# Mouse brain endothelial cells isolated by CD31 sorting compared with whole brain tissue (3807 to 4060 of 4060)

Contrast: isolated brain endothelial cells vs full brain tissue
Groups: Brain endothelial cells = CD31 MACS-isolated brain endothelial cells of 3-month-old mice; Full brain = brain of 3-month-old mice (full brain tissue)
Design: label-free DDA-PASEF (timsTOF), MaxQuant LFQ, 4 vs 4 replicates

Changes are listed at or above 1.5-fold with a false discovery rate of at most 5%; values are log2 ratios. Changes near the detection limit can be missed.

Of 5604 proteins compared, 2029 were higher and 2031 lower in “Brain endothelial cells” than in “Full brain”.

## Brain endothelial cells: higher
Tp53bp2 (Apoptosis-stimulating of p53 protein 2): +0.8; Ivd (Isovaleryl-CoA dehydrogenase, mitochondrial): +0.8; G6pc3 (Glucose-6-phosphatase 3): +0.8; Golga5 (Golgin subfamily A member 5): +0.8; Aass (Alpha-aminoadipic semialdehyde synthase, mitochondrial): +0.8; Sbf2 (Myotubularin-related protein 13): +0.8; Luzp1 (Leucine zipper protein 1): +0.8; Prkab1 (5'-AMP-activated protein kinase subunit beta-1): +0.8; Nde1 (Nuclear distribution protein nudE homolog 1): +0.8; Syncrip (Heterogeneous nuclear ribonucleoprotein Q): +0.8; Gbf1 (Golgi-specific brefeldin A-resistance guanine nucleotide exchange factor 1): +0.8; Rpl27 (Large ribosomal subunit protein eL27): +0.8; Spr (Sepiapterin reductase): +0.7; Inppl1 (Phosphatidylinositol 3,4,5-trisphosphate 5-phosphatase 2): +0.7; Trim28 (Transcription intermediary factor 1-beta): +0.7; Rps18 (Small ribosomal subunit protein uS13): +0.7; Copb2 (Coatomer subunit beta'): +0.7; Il33 (Interleukin-33): +0.7; Hnrnpk (Heterogeneous nuclear ribonucleoprotein K): +0.7; Acsl1 (Long-chain-fatty-acid--CoA ligase 1): +0.7; Tbl2 (Transducin beta-like protein 2): +0.7; Timm44 (Mitochondrial import inner membrane translocase subunit TIM44): +0.7; Pfn1 (Profilin-1): +0.7; Drap1 (Dr1-associated corepressor): +0.7; Ptgfrn (Prostaglandin F2 receptor negative regulator): +0.7; Gmeb2 (Glucocorticoid modulatory element-binding protein 2): +0.7; Rplp2 (Large ribosomal subunit protein P2): +0.7.
Lemd3 (Inner nuclear membrane protein Man1): +0.7; Ppox (Protoporphyrinogen oxidase): +0.7; Por (NADPH--cytochrome P450 reductase): +0.7; Ago3 (Protein argonaute-3): +0.7; Mapk14 (Mitogen-activated protein kinase 14): +0.7; Cpox (Oxygen-dependent coproporphyrinogen-III oxidase, mitochondrial): +0.7; Rpl24 (Large ribosomal subunit protein eL24): +0.7; Dusp23 (Dual specificity protein phosphatase 23): +0.7; Nr3c1 (Glucocorticoid receptor): +0.7; Sec24a (Protein transport protein Sec24A): +0.7; Luc7l (Putative RNA-binding protein Luc7-like 1): +0.7; Psip1 (PC4 and SFRS1-interacting protein): +0.7; Ikbkg (NF-kappa-B essential modulator): +0.7; Clint1 (Clathrin interactor 1): +0.7; Clptm1l (Lipid scramblase CLPTM1L): +0.7; Myorg (Myogenesis-regulating glycosidase): +0.7; Agpat5 (1-acyl-sn-glycerol-3-phosphate acyltransferase epsilon): +0.7; Bnip2 (BCL2/adenovirus E1B 19 kDa protein-interacting protein 2): +0.7; Mad2l1bp (MAD2L1-binding protein): +0.7; Ahcy (Adenosylhomocysteinase): +0.7; Coa7 (Cytochrome c oxidase assembly factor 7): +0.7; Selenom (Selenoprotein M): +0.7; Smarca4 (SWI/SNF-related matrix-associated actin-dependent regulator of chromatin subfamily A member 4): +0.7; Ctnnb1 (Catenin beta-1): +0.7; Fkbp2 (Peptidyl-prolyl cis-trans isomerase FKBP2): +0.7; Lta4h (Leukotriene A-4 hydrolase): +0.7; Pak2 (Serine/threonine-protein kinase PAK 2): +0.7.
Rnf31 (E3 ubiquitin-protein ligase RNF31): +0.7; Oxsr1 (Serine/threonine-protein kinase OSR1): +0.7; Btf3 (Transcription factor BTF3): +0.7; Use1 (Vesicle transport protein USE1): +0.7; Wdr6 (tRNA (34-2'-O)-methyltransferase regulator WDR6): +0.7; Oas1a (2'-5'-oligoadenylate synthase 1A): +0.7; Blvrb (Flavin reductase (NADPH)): +0.7; Chmp3 (Charged multivesicular body protein 3): +0.7; Hsdl2 (Hydroxysteroid dehydrogenase-like protein 2): +0.7; Hdlbp (Vigilin): +0.7; Sod3 (Extracellular superoxide dismutase [Cu-Zn]): +0.7; Rpl5 (Large ribosomal subunit protein uL18): +0.7; Gstt1 (Glutathione S-transferase theta-1): +0.7; Rbbp5 (Retinoblastoma-binding protein 5): +0.7; Capza1 (F-actin-capping protein subunit alpha-1): +0.7; Srrm2 (Serine/arginine repetitive matrix protein 2): +0.7; Rab12 (Ras-related protein Rab-12): +0.7; Mogs (Mannosyl-oligosaccharide glucosidase): +0.7; Echs1 (Enoyl-CoA hydratase, mitochondrial): +0.7; Emd (Emerin): +0.7; Cnot3 (CCR4-NOT transcription complex subunit 3): +0.7; Pals1 (Protein PALS1): +0.7; Mccc1 (Methylcrotonoyl-CoA carboxylase subunit alpha, mitochondrial): +0.7; Cbr4 (3-oxoacyl-[acyl-carrier-protein] reductase): +0.7; Ppp1r12c (Protein phosphatase 1 regulatory subunit 12C): +0.7; Tfam (Transcription factor A, mitochondrial): +0.7; Dynll1 (Dynein light chain 1, cytoplasmic): +0.7.
Pex3 (Peroxisomal biogenesis factor 3): +0.7; Mrps5 (Small ribosomal subunit protein uS5m): +0.7; Kars1 (Lysine--tRNA ligase): +0.7; Amt (Aminomethyltransferase, mitochondrial): +0.7; Crat (Carnitine O-acetyltransferase): +0.7; Mipep (Mitochondrial intermediate peptidase): +0.7; Rps3a (Small ribosomal subunit protein eS1): +0.7; Khnyn (Protein KHNYN): +0.6; Rpl21 (Large ribosomal subunit protein eL21): +0.6; Edc4 (Enhancer of mRNA-decapping protein 4): +0.6; Septin9 (Septin-9): +0.6; Kpna2 (Importin subunit alpha-1): +0.6; Gnai3 (Guanine nucleotide-binding protein G(i) subunit alpha-3): +0.6; Med4 (Mediator of RNA polymerase II transcription subunit 4): +0.6; Znf638 (Zinc finger protein 638): +0.6; Vdac2 (Non-selective voltage-gated ion channel VDAC2): +0.6; Lurap1 (Leucine rich adaptor protein 1): +0.6; Golt1b (Vesicle transport protein GOT1B): +0.6; Cryzl2 (Quinone oxidoreductase-like protein 2): +0.6; Eml1 (Echinoderm microtubule-associated protein-like 1): +0.6; Zmat2 (Zinc finger matrin-type protein 2): +0.6; Trap1 (Heat shock protein 75 kDa, mitochondrial): +0.6; Flii (Protein flightless-1 homolog): +0.6; Rps9 (Small ribosomal subunit protein uS4): +0.6; Sel1l (Protein sel-1 homolog 1): +0.6; Mrpl47 (Large ribosomal subunit protein uL29m): +0.6; Comt (Catechol O-methyltransferase): +0.6.
Clpp (ATP-dependent Clp protease proteolytic subunit, mitochondrial): +0.6; Snd1 (Staphylococcal nuclease domain-containing protein 1): +0.6; Nbas (Neuroblastoma amplified sequence): +0.6; Lactb (Serine beta-lactamase-like protein LACTB, mitochondrial): +0.6; Ufsp2 (Ufm1-specific protease 2): +0.6; Zfpl1 (Zinc finger protein-like 1): +0.6; Rpsa (Small ribosomal subunit protein uS2): +0.6; Tcof1 (Treacle protein): +0.6; Commd10 (COMM domain-containing protein 10): +0.6; Rcn1 (Reticulocalbin-1): +0.6; Kctd12 (BTB/POZ domain-containing protein KCTD12): +0.6; Tssc4 (U5 small nuclear ribonucleoprotein TSSC4): +0.6; Lamtor2 (Ragulator complex protein LAMTOR2): +0.6; Eml2 (Echinoderm microtubule-associated protein-like 2): +0.6; Acbd5 (Acyl-CoA-binding domain-containing protein 5): +0.6; Trappc12 (Trafficking protein particle complex subunit 12): +0.6; Anxa7 (Annexin A7): +0.6; Ssbp1 (Single-stranded DNA-binding protein, mitochondrial): +0.6; Ppp2r5a (Serine/threonine-protein phosphatase 2A 56 kDa regulatory subunit alpha isoform): +0.6; Fxr1 (RNA-binding protein FXR1): +0.6; Cox7a2 (Cytochrome c oxidase subunit 7A2, mitochondrial): +0.6; Anp32e (Acidic leucine-rich nuclear phosphoprotein 32 family member E): +0.6; Pacsin2 (Protein kinase C and casein kinase substrate in neurons protein 2): +0.6; Fbxo38 (F-box only protein 38): +0.6; Ndrg1 (Protein NDRG1): +0.6; Iah1 (Isoamyl acetate-hydrolyzing esterase 1 homolog): +0.6; Cog7 (Conserved oligomeric Golgi complex subunit 7): +0.6.
Tmem87b (Transmembrane protein 87B): +0.6; Carmil1 (F-actin-uncapping protein LRRC16A): +0.6; Gcdh (Glutaryl-CoA dehydrogenase, mitochondrial): +0.6; Bnip3l (BCL2/adenovirus E1B 19 kDa protein-interacting protein 3-like): +0.6; Rpl3 (Large ribosomal subunit protein uL3): +0.6; Myo1d (Unconventional myosin-Id): +0.6; Ltn1 (E3 ubiquitin-protein ligase listerin): +0.6; Npm1 (Nucleophosmin): +0.6; Rnh1 (Ribonuclease inhibitor): +0.6; Slc12a9 (Solute carrier family 12 member 9): +0.6; Rps17 (Small ribosomal subunit protein eS17): +0.6; Cpsf6 (Cleavage and polyadenylation specificity factor subunit 6): +0.6; Dus3l (tRNA-dihydrouridine(47) synthase [NAD(P)(+)]-like): +0.6.

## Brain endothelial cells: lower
Sqstm1 (Sequestosome-1): -0.7; Uba5 (Ubiquitin-like modifier-activating enzyme 5): -0.7; Psmd14 (26S proteasome non-ATPase regulatory subunit 14): -0.7; Tppp3 (Tubulin polymerization-promoting protein family member 3): -0.7; Rheb (GTP-binding protein Rheb): -0.7; L2hgdh (L-2-hydroxyglutarate dehydrogenase, mitochondrial): -0.7; Rmdn3 (Regulator of microtubule dynamics protein 3): -0.7; Fkbp3 (Peptidyl-prolyl cis-trans isomerase FKBP3): -0.7; Eif2b5 (Translation initiation factor eIF2B subunit epsilon): -0.7.
Rab23 (Ras-related protein Rab-23): -0.7; Eif2b2 (Translation initiation factor eIF2B subunit beta): -0.7; Vps16 (Vacuolar protein sorting-associated protein 16 homolog): -0.7; Scyl2 (SCY1-like protein 2): -0.7; Atp6v1g1 (V-type proton ATPase subunit G 1): -0.7; Ranbp9 (Ran-binding protein 9): -0.7; Itgb8 (Integrin beta-8): -0.7; Vps18 (Vacuolar protein sorting-associated protein 18 homolog): -0.7; Snx12 (Sorting nexin-12): -0.7.
Ywhae (14-3-3 protein epsilon): -0.7; Tacc2 (Transforming acidic coiled-coil-containing protein 2): -0.7; Ndufs3 (NADH dehydrogenase [ubiquinone] iron-sulfur protein 3, mitochondrial): -0.7; Ndufv3 (NADH dehydrogenase [ubiquinone] flavoprotein 3, mitochondrial): -0.7; Gars1 (Glycine--tRNA ligase): -0.7; Itm2c (Integral membrane protein 2C): -0.7; Pdcd5 (Programmed cell death protein 5): -0.7; Eif1ax (Eukaryotic translation initiation factor 1A, X-chromosomal): -0.7; Cstb (Cystatin-B): -0.7.
Aamp (Angio-associated migratory cell protein): -0.7; Abi1 (Abl interactor 1): -0.7; Abhd10 (Palmitoyl-protein thioesterase ABHD10, mitochondrial): -0.7; Efl1 (Elongation factor-like GTPase 1): -0.7; Rasa1 (Ras GTPase-activating protein 1): -0.7; Ppp6c (Serine/threonine-protein phosphatase 6 catalytic subunit): -0.7; Cct5 (T-complex protein 1 subunit epsilon): -0.7; Ptpn9 (Tyrosine-protein phosphatase non-receptor type 9): -0.7; Cd200 (OX-2 membrane glycoprotein): -0.7.
Kpna1 (Importin subunit alpha-5): -0.7; Pcbp2 (Poly(rC)-binding protein 2): -0.7; Yars2 (Tyrosine--tRNA ligase, mitochondrial): -0.7; Nudt9 (ADP-ribose pyrophosphatase, mitochondrial): -0.7; Aftph (Aftiphilin): -0.7; Nrp1 (Neuropilin-1): -0.7; Pdk3 ([Pyruvate dehydrogenase (acetyl-transferring)] kinase isozyme 3, mitochondrial): -0.7; Acap2 (Arf-GAP with coiled-coil, ANK repeat and PH domain-containing protein 2): -0.7; Sdcbp (Syntenin-1): -0.7.
Ndufa5 (NADH dehydrogenase [ubiquinone] 1 alpha subcomplex subunit 5): -0.6; Zswim8 (Zinc finger SWIM domain-containing protein 8): -0.6; Uqcrc2 (Cytochrome b-c1 complex subunit 2, mitochondrial): -0.6; Wdr81 (WD repeat-containing protein 81): -0.6; Atp5pb (ATP synthase peripheral stalk subunit b, mitochondrial): -0.6; Arfgef1 (Brefeldin A-inhibited guanine nucleotide-exchange protein 1): -0.6; Psmd3 (26S proteasome non-ATPase regulatory subunit 3): -0.6; Sirt5 (NAD-dependent protein deacylase sirtuin-5, mitochondrial): -0.6; Nedd4l (E3 ubiquitin-protein ligase NEDD4-like): -0.6.
Lyrm7 (Complex III assembly factor LYRM7): -0.6; Trappc3 (Trafficking protein particle complex subunit 3): -0.6; Psmc6 (26S proteasome regulatory subunit 10B): -0.6; Prmt1 (Protein arginine N-methyltransferase 1): -0.6; Q9CYI0 (Protein Njmu-R1): -0.6; Atg16l1 (Autophagy-related protein 16-1): -0.6; Atad3a (ATPase family AAA domain-containing protein 3A): -0.6; Wars1 (Tryptophan--tRNA ligase, cytoplasmic): -0.6; Acp1 (Low molecular weight phosphotyrosine protein phosphatase): -0.6.
Csnk2a1 (Casein kinase II subunit alpha): -0.6; Arl6 (ADP-ribosylation factor-like protein 6): -0.6; Pgap1 (GPI inositol-deacylase): -0.6; Cct4 (T-complex protein 1 subunit delta): -0.6; Get3 (ATPase GET3): -0.6; Mrps11 (Small ribosomal subunit protein uS11m): -0.6; Uevld (Ubiquitin-conjugating enzyme E2 variant 3): -0.6; Mcat (Malonyl-CoA-acyl carrier protein transacylase, mitochondrial): -0.6; Mix23 (Protein MIX23): -0.6.
Tax1bp1 (Tax1-binding protein 1 homolog): -0.6; Sort1 (Sortilin): -0.6; Pik3c3 (Phosphatidylinositol 3-kinase catalytic subunit type 3): -0.6; Dnajc24 (DnaJ homolog subfamily C member 24): -0.6; Serpini1 (Neuroserpin): -0.6; Uchl5 (Ubiquitin carboxyl-terminal hydrolase isozyme L5): -0.6; Arfgef2 (Brefeldin A-inhibited guanine nucleotide-exchange protein 2): -0.6; Psmb4 (Proteasome subunit beta type-4): -0.6; Abhd11 (sn-1-specific diacylglycerol lipase ABHD11): -0.6.
Vipas39 (Spermatogenesis-defective protein 39 homolog): -0.6; Cul4a (Cullin-4A): -0.6; Angel2 (Protein angel homolog 2): -0.6; Vat1l (Synaptic vesicle membrane protein VAT-1 homolog-like): -0.6; Cnnm2 (Metal transporter CNNM2): -0.6; Ric8a (Chaperone Ric-8A): -0.6; Atg3 (Ubiquitin-like-conjugating enzyme ATG3): -0.6; Xpnpep1 (Xaa-Pro aminopeptidase 1): -0.6; Gatd1 (Glutamine amidotransferase-like class 1 domain-containing protein 1): -0.6.
Fbxo7 (F-box only protein 7): -0.6; Psmd7 (26S proteasome non-ATPase regulatory subunit 7): -0.6; Eif2b3 (Translation initiation factor eIF2B subunit gamma): -0.6; Appl2 (DCC-interacting protein 13-beta): -0.6; Pfas (Phosphoribosylformylglycinamidine synthase): -0.6; Cct3 (T-complex protein 1 subunit gamma): -0.6; Gmfb (Glia maturation factor beta): -0.6; Ranbp1 (Ran-specific GTPase-activating protein): -0.6; Tacc1 (Transforming acidic coiled-coil-containing protein 1): -0.6.
Ufc1 (Ubiquitin-fold modifier-conjugating enzyme 1): -0.6; Uqcr10 (Cytochrome b-c1 complex subunit 9): -0.6; Serpinb1a (Leukocyte elastase inhibitor A): -0.6; Cox5a (Cytochrome c oxidase subunit 5A, mitochondrial): -0.6; Naa15 (N-alpha-acetyltransferase 15, NatA auxiliary subunit): -0.6; Gfm2 (Ribosome-releasing factor 2, mitochondrial): -0.6; Tars1 (Threonine--tRNA ligase 1, cytoplasmic): -0.6.